Rattus norvegicus Hepatoma-derived growth factor-related protein 2 (Hdgfl2)

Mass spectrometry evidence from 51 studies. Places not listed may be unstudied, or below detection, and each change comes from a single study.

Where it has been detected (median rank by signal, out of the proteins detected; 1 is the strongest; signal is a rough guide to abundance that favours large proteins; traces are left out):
* cultured neuronal cells  #790 of 6300 (1 study)
* PC12 cells  #620 of 3600 (3 studies, 350 to 2200)
* INS-1 cells  #860 of 5000 (1 study)
* oligodendrocyte precursor cells  #760 of 3400 (1 study)
* INS-1 832/13 cells  #850 of 3200 (1 study)
* INS-1E cells  #1500 of 6300 (2 studies, 1500 to 1600)
* lung  #1900 of 7600 (2 studies, 1600 to 2200)
* testis  #1400 of 4200 (2 studies)
* atrial cardiomyocytes  #1400 of 4400 (1 study)
* C6 cells  #860 of 1300 (1 study)
* heart primordium  #2000 of 7200 (1 study)
* RCS cells  #1400 of 3400 (1 study)
* primitive heart tube  #2200 of 7100 (1 study)
* astrocytes  #1600 of 3700 (1 study)
* R28 cells  #1700 of 4200 (1 study)
* cardiomyocytes  #1900 of 4700 (2 studies, 1900 to 2000)
* cardiac fibroblasts  #1500 of 2800 (1 study)
* bone marrow mesenchymal stromal cells  #2500 of 7300 (1 study)
* lateral septum  #1800 of 3800 (1 study)
* thymus  #1800 of 3800 (1 study)
* spinal cord  #2200 of 5500 (2 studies, 1900 to 2500)
* glomerulus  #2300 of 6200 (1 study)
* spermatocytes  #2000 of 4300 (1 study)
* spermatids  #2000 of 4200 (1 study)
* cortical neurons  #2200 of 4700 (1 study)
* hippocampus  #2600 of 6800 (4 studies, 2200 to 2800)
* submandibular gland  #2200 of 4700 (1 study)
* kidney tubules  #2600 of 5900 (1 study)
* heart  #2700 of 6400 (3 studies, 1900 to 3000)
* medial prefrontal cortex  #2300 of 4500 (1 study)
* NR8383 cells  #2700 of 6000 (1 study)
* spleen  #1800 of 2600 (1 study)
* kidney  #3200 of 7300 (3 studies, 3000 to 4400)
* brain  #2400 of 3900 (3 studies, 340 to 2600)
* liver  #2500 of 3800 (4 studies, 270 to 3900)
* nucleus accumbens  #3400 of 5900 (2 studies, 2800 to 3900)
* medial amygdala  #3000 of 4500 (1 study)
* Sertoli cells  #3000 of 4400 (1 study)
* neurointermediate lobe of pituitary  #4100 of 7400 (2 studies, 3800 to 4400)
* frontal cortex  #4700 of 6700 (1 study)

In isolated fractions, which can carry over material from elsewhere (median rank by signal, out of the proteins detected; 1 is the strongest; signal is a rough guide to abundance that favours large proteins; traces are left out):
* INS-1E cells, nucleus  #540 of 9300 (1 study)
* INS-1E cells, membranes  #560 of 9300 (1 study)
* INS-1E cells, cytoplasm  #1500 of 6800 (1 study)

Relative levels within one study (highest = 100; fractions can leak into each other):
* testis 100, lung 49, kidney 31, skeletal muscle 24
* fractions of INS-1E cells: nucleus 100, membranes 67, cytoplasm 21, whole 20

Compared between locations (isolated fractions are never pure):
* Rattus norvegicus; cardiac fibroblasts vs cardiomyocytes: 2.2× higher (n=3)
* femoral bone tissue of rats; defect callus with scaffold vs contralateral bone, diabetic rats, 21 days: 1.4× higher (n=4)
* Rattus norvegicus INS-1E cells; membrane fraction vs total lysate: 2.6× higher (n=3)
* Rattus norvegicus INS-1E cells; nucleus vs total lysate: 4.7× higher (n=3)
* Rattus norvegicus; lung vs kidney: 1.5× higher (n=4)
* Rattus norvegicus; testis vs liver, both fresh frozen: 2.2× higher (n=4)
* Rattus norvegicus; testis vs kidney: 3.4× higher (n=4)